== Adenylate kinase 8 (Ak8) in Mus musculus [Q32M07] ==

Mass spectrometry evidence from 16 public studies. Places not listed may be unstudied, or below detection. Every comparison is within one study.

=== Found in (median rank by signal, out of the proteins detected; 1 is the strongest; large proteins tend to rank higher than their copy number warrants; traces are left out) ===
- sperm  no. 860 of 4600 (2 studies, 720 to 990)
- round spermatids  no. 1400 of 6100 (2 studies, 1200 to 1700)
- testis  no. 1700 of 5200 (5 studies, 710 to 2000)
- alveolar type 2 cells  no. 1600 of 3700 (1 study)
- forebrain  no. 4300 of 7600 (1 study)
- brain endothelial cells  no. 4600 of 7200 (1 study)
- lung  no. 6100 of 9100 (3 studies, 3100 to 6400)

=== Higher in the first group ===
- sorted male germ cells from mouse testis | round spermatids vs late diplotene spermatocytes | 7.3× (n=3)
- sorted male germ cells from mouse testis | early diplotene vs late pachytene spermatocytes | 2.9× (n=3)

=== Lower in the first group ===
- testes of adult mice | Mov10l1 conditional knockout vs littermate control | 2× (n=5)
- testis of six-week-old male C57 mice | NHWD870 (4 mg/kg, 3 weeks) vs untreated | 1.6× (n=3)